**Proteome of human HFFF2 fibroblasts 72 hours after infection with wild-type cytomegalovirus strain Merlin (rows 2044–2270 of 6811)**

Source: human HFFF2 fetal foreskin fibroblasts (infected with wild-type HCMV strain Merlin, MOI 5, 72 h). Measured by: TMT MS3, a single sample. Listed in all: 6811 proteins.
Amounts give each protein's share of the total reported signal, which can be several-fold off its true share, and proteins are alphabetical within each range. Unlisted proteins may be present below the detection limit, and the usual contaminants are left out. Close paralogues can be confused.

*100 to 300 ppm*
gene_name	protein_id	protein	matched_species
AARSD1	Q9BTE6	Alanyl-tRNA editing protein Aarsd1	Homo sapiens
ABCC5	O15440	ATP-binding cassette sub-family C member 5	Homo sapiens
ACAA2	P42765	3-ketoacyl-CoA thiolase, mitochondrial	Homo sapiens
ADAM10	O14672	Disintegrin and metalloproteinase domain-containing protein 10	Homo sapiens
AFAP1	Q8N556	Actin filament-associated protein 1	Homo sapiens
AHCYL1	O43865	S-adenosylhomocysteine hydrolase-like protein 1	Homo sapiens
AKAP8L	Q9ULX6	A-kinase anchor protein 8-like	Homo sapiens
ANKHD1	Q8IWZ3	Ankyrin repeat and KH domain-containing protein 1	Homo sapiens
APPL2	Q8NEU8	DCC-interacting protein 13-beta	Homo sapiens
ARFGAP2	Q8N6H7	ADP-ribosylation factor GTPase-activating protein 2	Homo sapiens
ARHGAP18	Q8N392	Rho GTPase-activating protein 18	Homo sapiens
ARPC4	P59998	Actin-related protein 2/3 complex subunit 4	Homo sapiens
ATP13A1	Q9HD20	Endoplasmic reticulum transmembrane helix translocase	Homo sapiens
ATP5MG	O75964	ATP synthase F(0) complex subunit g, mitochondrial	Homo sapiens
ATP6V1F	Q16864	V-type proton ATPase subunit F	Homo sapiens
ATXN10	Q9UBB4	Ataxin-10	Homo sapiens
AURKA	O14965	Aurora kinase A	Homo sapiens
BAG2	O95816	BAG family molecular chaperone regulator 2	Homo sapiens
BCAS2	O75934	Pre-mRNA-splicing factor SPF27	Homo sapiens
BCL2L13	Q9BXK5	Bcl-2-like protein 13	Homo sapiens
BYSL	Q13895	Bystin	Homo sapiens
CACNA2D1	P54289	Voltage-dependent calcium channel subunit alpha-2/delta-1	Homo sapiens
CAMK2D	Q13557	Calcium/calmodulin-dependent protein kinase type II subunit delta	Homo sapiens
CAND2	O75155	Cullin-associated NEDD8-dissociated protein 2	Homo sapiens
CBFB	Q13951	Core-binding factor subunit beta	Homo sapiens
CBS	P35520	Cystathionine beta-synthase	Homo sapiens
CCDC134	Q9H6E4	Coiled-coil domain-containing protein 134	Homo sapiens
CCDC6	Q16204	Coiled-coil domain-containing protein 6	Homo sapiens
CDC40	O60508	Pre-mRNA-processing factor 17	Homo sapiens
CDCP1	Q9H5V8	CUB domain-containing protein 1	Homo sapiens
CDK5	Q00535	Cyclin-dependent kinase 5	Homo sapiens
CERS2	Q96G23	Ceramide synthase 2	Homo sapiens
CHMP1A	Q9HD42	Charged multivesicular body protein 1a	Homo sapiens
CHMP5	Q9NZZ3	Charged multivesicular body protein 5	Homo sapiens
CISD1	Q9NZ45	CDGSH iron-sulfur domain-containing protein 1	Homo sapiens
CLCN7	P51798	H(+)/Cl(-) exchange transporter 7	Homo sapiens
CLPX	O76031	ATP-dependent clpX-like chaperone, mitochondrial	Homo sapiens
COG5	Q9UP83	Conserved oligomeric Golgi complex subunit 5	Homo sapiens
COPS6	Q7L5N1	COP9 signalosome complex subunit 6	Homo sapiens
CPD	O75976	Carboxypeptidase D	Homo sapiens
CPSF2	Q9P2I0	Cleavage and polyadenylation specificity factor subunit 2	Homo sapiens
CRKL	P46109	Crk-like protein	Homo sapiens
CSNK2B	P67870	Casein kinase II subunit beta	Homo sapiens
CTNNB1	P35222	Catenin beta-1	Homo sapiens
CTPS2	Q9NRF8	CTP synthase 2	Homo sapiens
CYP51A1	Q16850	Lanosterol 14-alpha demethylase	Homo sapiens
DAB2	P98082	Disabled homolog 2	Homo sapiens
DDHD1	Q8NEL9	Phospholipase DDHD1	Homo sapiens
DDT	P30046	D-dopachrome decarboxylase	Homo sapiens
DDX10	Q13206	Probable ATP-dependent RNA helicase DDX10	Homo sapiens
DENND4C	Q5VZ89	DENN domain-containing protein 4C	Homo sapiens
DHX57	Q6P158	Putative ATP-dependent RNA helicase DHX57	Homo sapiens
DICER1	Q9UPY3	Endoribonuclease Dicer	Homo sapiens
DIS3L2	Q8IYB7	DIS3-like exonuclease 2	Homo sapiens
DNAJC11	Q9NVH1	DnaJ homolog subfamily C member 11	Homo sapiens
DUT	Q6SW70	Deoxyuridine 5'-triphosphate nucleotidohydrolase	Human cytomegalovirus
EEFSEC	P57772	Selenocysteine-specific elongation factor	Homo sapiens
EIF4ENIF1	Q9NRA8	Eukaryotic translation initiation factor 4E transporter	Homo sapiens
EIF6	P56537	Eukaryotic translation initiation factor 6	Homo sapiens
EMD	P50402	Emerin	Homo sapiens
EPG5	Q9HCE0	Ectopic P granules protein 5 homolog	Homo sapiens
EPHA2	P29317	Ephrin type-A receptor 2	Homo sapiens
EPS8L2	Q9H6S3	Epidermal growth factor receptor kinase substrate 8-like protein 2	Homo sapiens
ERCC2	P18074	General transcription and DNA repair factor IIH helicase subunit XPD	Homo sapiens
ETFDH	Q16134	Electron transfer flavoprotein-ubiquinone oxidoreductase, mitochondrial	Homo sapiens
ETHE1	O95571	Persulfide dioxygenase ETHE1, mitochondrial	Homo sapiens
FAM98A	Q8NCA5	Protein FAM98A	Homo sapiens
FASTKD5	Q7L8L6	FAST kinase domain-containing protein 5, mitochondrial	Homo sapiens
FCHO2	Q0JRZ9	F-BAR domain only protein 2	Homo sapiens
FIP1L1	Q6UN15	Pre-mRNA 3'-end-processing factor FIP1	Homo sapiens
FKBP7	Q9Y680	Peptidyl-prolyl cis-trans isomerase FKBP7	Homo sapiens
FNDC3B	Q53EP0	Fibronectin type III domain-containing protein 3B	Homo sapiens
GALK1	P51570	Galactokinase	Homo sapiens
GALM	Q96C23	Galactose mutarotase	Homo sapiens
GGCT	O75223	Gamma-glutamylcyclotransferase	Homo sapiens
GNAS	P63092	Guanine nucleotide-binding protein G(s) subunit alpha isoforms short	Homo sapiens
GORASP2	Q9H8Y8	Golgi reassembly-stacking protein 2	Homo sapiens
GPHN	Q9NQX3	Gephyrin	Homo sapiens
GRHPR	Q9UBQ7	Glyoxylate reductase/hydroxypyruvate reductase	Homo sapiens
GRN	P28799	Progranulin	Homo sapiens
GSTM2	P28161	Glutathione S-transferase Mu 2	Homo sapiens
GTF2F2	P13984	General transcription factor IIF subunit 2	Homo sapiens
GYS1	P13807	Glycogen [starch] synthase, muscle	Homo sapiens
H1-0	P07305	Histone H1.0	Homo sapiens
HTT	P42858	Huntingtin	Homo sapiens
IFRD1	O00458	Interferon-related developmental regulator 1	Homo sapiens
IFT27	Q9BW83	Intraflagellar transport protein 27 homolog	Homo sapiens
IGBP1	P78318	Immunoglobulin-binding protein 1	Homo sapiens
INTS1	Q8N201	Integrator complex subunit 1	Homo sapiens
INTS4	Q96HW7	Integrator complex subunit 4	Homo sapiens
IPO4	Q8TEX9	Importin-4	Homo sapiens
ITGA2	P17301	Integrin alpha-2	Homo sapiens
ITGA3	P26006	Integrin alpha-3	Homo sapiens
KIF13B	Q9NQT8	Kinesin-like protein KIF13B	Homo sapiens
LAMB2	P55268	Laminin subunit beta-2	Homo sapiens
LMCD1	Q9NZU5	LIM and cysteine-rich domains protein 1	Homo sapiens
LSM14A	Q8ND56	Protein LSM14 homolog A	Homo sapiens
LSM2	Q9Y333	U6 snRNA-associated Sm-like protein LSm2	Homo sapiens
LSM6	P62312	U6 snRNA-associated Sm-like protein LSm6	Homo sapiens
LZIC	Q8WZA0	Protein LZIC	Homo sapiens
MAP2K3	P46734	Dual specificity mitogen-activated protein kinase kinase 3	Homo sapiens
MCCC1	Q96RQ3	Methylcrotonoyl-CoA carboxylase subunit alpha, mitochondrial	Homo sapiens
MCCC2	Q9HCC0	Methylcrotonoyl-CoA carboxylase beta chain, mitochondrial	Homo sapiens
MCTS1	Q9ULC4	Malignant T-cell-amplified sequence 1	Homo sapiens
MED14	O60244	Mediator of RNA polymerase II transcription subunit 14	Homo sapiens
MGST1	P10620	Microsomal glutathione S-transferase 1	Homo sapiens
MORC2	Q9Y6X9	ATPase MORC2	Homo sapiens
MRPL3	P09001	Large ribosomal subunit protein uL3m	Homo sapiens
MRPL37	Q9BZE1	Large ribosomal subunit protein mL37	Homo sapiens
MRPL48	Q96GC5	Large ribosomal subunit protein mL48	Homo sapiens
MRPS27	Q92552	Small ribosomal subunit protein mS27	Homo sapiens
NAXE	Q8NCW5	NAD(P)H-hydrate epimerase	Homo sapiens
NCOR2	Q9Y618	Nuclear receptor corepressor 2	Homo sapiens
NDUFB11	Q9NX14	NADH dehydrogenase [ubiquinone] 1 beta subcomplex subunit 11, mitochondrial	Homo sapiens
NDUFB6	O95139	NADH dehydrogenase [ubiquinone] 1 beta subcomplex subunit 6	Homo sapiens
NDUFV2	P19404	NADH dehydrogenase [ubiquinone] flavoprotein 2, mitochondrial	Homo sapiens
NEC1	F5HFZ4	Nuclear egress protein 1	Human cytomegalovirus
NIT2	Q9NQR4	Omega-amidase NIT2	Homo sapiens
NKRF	O15226	NF-kappa-B-repressing factor	Homo sapiens
NMD3	Q96D46	60S ribosomal export protein NMD3	Homo sapiens
NOSIP	Q9Y314	Nitric oxide synthase-interacting protein	Homo sapiens
NSRP1	Q9H0G5	Nuclear speckle splicing regulatory protein 1	Homo sapiens
NT5DC3	Q86UY8	5'-nucleotidase domain-containing protein 3	Homo sapiens
OGFOD1	Q8N543	Prolyl 3-hydroxylase OGFOD1	Homo sapiens
PARD3	Q8TEW0	Partitioning defective 3 homolog	Homo sapiens
PCCA	P05165	Propionyl-CoA carboxylase alpha chain, mitochondrial	Homo sapiens
PCNP	Q8WW12	PEST proteolytic signal-containing nuclear protein	Homo sapiens
PDCD5	O14737	Programmed cell death protein 5	Homo sapiens
PDHX	O00330	Pyruvate dehydrogenase protein X component, mitochondrial	Homo sapiens
PDP1	Q9P0J1	[Pyruvate dehydrogenase [acetyl-transferring]]-phosphatase 1, mitochondrial	Homo sapiens
PFDN2	Q9UHV9	Prefoldin subunit 2	Homo sapiens
PGRMC1	O00264	Membrane-associated progesterone receptor component 1	Homo sapiens
PHF3	Q92576	PHD finger protein 3	Homo sapiens
PHF6	Q8IWS0	PHD finger protein 6	Homo sapiens
PHLDB1	Q86UU1	Pleckstrin homology-like domain family B member 1	Homo sapiens
PIGS	Q96S52	GPI-anchor transamidase component PIGS	Homo sapiens
PIGT	Q969N2	GPI-anchor transamidase component PIGT	Homo sapiens
PIP4K2A	P48426	Phosphatidylinositol 5-phosphate 4-kinase type-2 alpha	Homo sapiens
PLAT	P00750	Tissue-type plasminogen activator	Homo sapiens
PNKP	Q96T60	Bifunctional polynucleotide phosphatase/kinase	Homo sapiens
PNPLA6	Q8IY17	Patatin-like phospholipase domain-containing protein 6	Homo sapiens
POGLUT1	Q8NBL1	Protein O-glucosyltransferase 1	Homo sapiens
PON2	Q15165	Serum paraoxonase/arylesterase 2	Homo sapiens
PPA2	Q9H2U2	Inorganic pyrophosphatase 2, mitochondrial	Homo sapiens
PPP1R21	Q6ZMI0	Protein phosphatase 1 regulatory subunit 21	Homo sapiens
PPP3CA	Q08209	Protein phosphatase 3 catalytic subunit alpha	Homo sapiens
PPP4R2	Q9NY27	Serine/threonine-protein phosphatase 4 regulatory subunit 2	Homo sapiens
PRC1	O43663	Protein regulator of cytokinesis 1	Homo sapiens
PRKAA2	P54646	5'-AMP-activated protein kinase catalytic subunit alpha-2	Homo sapiens
PRMT3	O60678	Protein arginine N-methyltransferase 3	Homo sapiens
PRRC2B	Q5JSZ5	Protein PRRC2B	Homo sapiens
PSMB3	P49720	Proteasome subunit beta type-3	Homo sapiens
PUS1	Q9Y606	Pseudouridylate synthase 1 homolog	Homo sapiens
RAB35	Q15286	Ras-related protein Rab-35	Homo sapiens
RABEP2	Q9H5N1	Rab GTPase-binding effector protein 2	Homo sapiens
RAC1	P63000	Ras-related C3 botulinum toxin substrate 1	Homo sapiens
RAD23A	P54725	UV excision repair protein RAD23 homolog A	Homo sapiens
RBM22	Q9NW64	Pre-mRNA-splicing factor RBM22	Homo sapiens
RIF1	Q5UIP0	Telomere-associated protein RIF1	Homo sapiens
RINT1	Q6NUQ1	RAD50-interacting protein 1	Homo sapiens
RL10	F5HI32	Protein IRL10	Human cytomegalovirus
RMDN3	Q96TC7	Regulator of microtubule dynamics protein 3	Homo sapiens
RRAGB	Q5VZM2	Ras-related GTP-binding protein B	Homo sapiens
RTN4	Q9NQC3	Reticulon-4	Homo sapiens
SAMHD1	Q9Y3Z3	Deoxynucleoside triphosphate triphosphohydrolase SAMHD1	Homo sapiens
SARS2	Q9NP81	Serine--tRNA ligase, mitochondrial	Homo sapiens
SDF4	Q9BRK5	45 kDa calcium-binding protein	Homo sapiens
SEL1L	Q9UBV2	Protein sel-1 homolog 1	Homo sapiens
SF3A2	Q15428	Splicing factor 3A subunit 2	Homo sapiens
SLC25A25	Q6KCM7	Mitochondrial adenyl nucleotide antiporter SLC25A25	Homo sapiens
SLFN5	Q08AF3	Schlafen family member 5	Homo sapiens
SMC6	Q96SB8	Structural maintenance of chromosomes protein 6	Homo sapiens
SMS	P52788	Spermine synthase	Homo sapiens
SNAP29	O95721	Synaptosomal-associated protein 29	Homo sapiens
SNRPD2	P62316	Small nuclear ribonucleoprotein Sm D2	Homo sapiens
SNTB2	Q13425	Beta-2-syntrophin	Homo sapiens
SNX27	Q96L92	Sorting nexin-27	Homo sapiens
SNX30	Q5VWJ9	Sorting nexin-30	Homo sapiens
SPTLC2	O15270	Serine palmitoyltransferase 2	Homo sapiens
SRM	P19623	Spermidine synthase	Homo sapiens
SRPK2	P78362	SRSF protein kinase 2	Homo sapiens
SRSF5	Q13243	Serine/arginine-rich splicing factor 5	Homo sapiens
SRSF6	Q13247	Serine/arginine-rich splicing factor 6	Homo sapiens
STAU2	Q9NUL3	Double-stranded RNA-binding protein Staufen homolog 2	Homo sapiens
STK4	Q13043	Serine/threonine-protein kinase 4	Homo sapiens
STX4	Q12846	Syntaxin-4	Homo sapiens
SUN1	O94901	SUN domain-containing protein 1	Homo sapiens
SURF6	O75683	Surfeit locus protein 6	Homo sapiens
TAOK3	Q9H2K8	Serine/threonine-protein kinase TAO3	Homo sapiens
TBL1X	O60907	F-box-like/WD repeat-containing protein TBL1X	Homo sapiens
TBRG4	Q969Z0	FAST kinase domain-containing protein 4	Homo sapiens
TGFBRAP1	Q8WUH2	Transforming growth factor-beta receptor-associated protein 1	Homo sapiens
THYN1	Q9P016	Thymocyte nuclear protein 1	Homo sapiens
TMED5	Q9Y3A6	Transmembrane emp24 domain-containing protein 5	Homo sapiens
TMED9	Q9BVK6	Transmembrane emp24 domain-containing protein 9	Homo sapiens
TMX2	Q9Y320	Thioredoxin-related transmembrane protein 2	Homo sapiens
TNRC6B	Q9UPQ9	Trinucleotide repeat-containing gene 6B protein	Homo sapiens
TOX4	O94842	TOX high mobility group box family member 4	Homo sapiens
TP53BP1	Q12888	TP53-binding protein 1	Homo sapiens
TPM4	P67936	Tropomyosin alpha-4 chain	Homo sapiens
TRIOBP	Q9H2D6	TRIO and F-actin-binding protein	Homo sapiens
TRIP13	Q15645	Pachytene checkpoint protein 2 homolog	Homo sapiens
TRMT6	Q9UJA5	tRNA (adenine(58)-N(1))-methyltransferase non-catalytic subunit TRM6	Homo sapiens
TSC1	Q92574	Hamartin	Homo sapiens
TSG101	Q99816	Tumor susceptibility gene 101 protein	Homo sapiens
TST	Q16762	Thiosulfate sulfurtransferase	Homo sapiens
UBE2V1	Q13404	Ubiquitin-conjugating enzyme E2 variant 1	Homo sapiens
UBE2Z	Q9H832	Ubiquitin-conjugating enzyme E2 Z	Homo sapiens
UBR2	Q8IWV8	E3 ubiquitin-protein ligase UBR2	Homo sapiens
UCK2	Q9BZX2	Uridine-cytidine kinase 2	Homo sapiens
UL24	F5H9N4	Tegument protein UL24	Human cytomegalovirus
UL70	F5HG51	DNA primase	Human cytomegalovirus
USP15	Q9Y4E8	Ubiquitin carboxyl-terminal hydrolase 15	Homo sapiens
USP32	Q8NFA0	Ubiquitin carboxyl-terminal hydrolase 32	Homo sapiens
UTP4	Q969X6	U3 small nucleolar RNA-associated protein 4 homolog	Homo sapiens
VPS35L	Q7Z3J2	VPS35 endosomal protein-sorting factor-like	Homo sapiens
VRK1	Q99986	Serine/threonine-protein kinase VRK1	Homo sapiens
WDR11	Q9BZH6	WD repeat-containing protein 11	Homo sapiens
WDR18	Q9BV38	WD repeat-containing protein 18	Homo sapiens
WDR45	Q9Y484	WD repeat domain phosphoinositide-interacting protein 4	Homo sapiens
WDR46	B0UZZ8	Uncharacterized protein	Homo sapiens
WDR70	Q9NW82	WD repeat-containing protein 70	Homo sapiens
XPO4	Q9C0E2	Exportin-4	Homo sapiens
ZC3H14	Q6PJT7	Zinc finger CCCH domain-containing protein 14	Homo sapiens
ZNF185	O15231	Zinc finger protein 185	Homo sapiens
ZNFX1	Q9P2E3	NFX1-type zinc finger-containing protein 1	Homo sapiens
ZZEF1	O43149	Zinc finger ZZ-type and EF-hand domain-containing protein 1	Homo sapiens